**PS O-18:0_22:4**

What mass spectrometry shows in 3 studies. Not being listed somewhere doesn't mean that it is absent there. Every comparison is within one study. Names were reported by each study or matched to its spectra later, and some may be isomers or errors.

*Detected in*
- MIA PaCa-2 cells (Homo sapiens) | 1 study
- blood (Homo sapiens) | 1 study
- bone marrow-derived macrophages (Mus musculus) | 1 study

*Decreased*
- LPS plus IFNγ vs untreated [bone marrow-derived macrophages from mice]: 2.4× (n=4)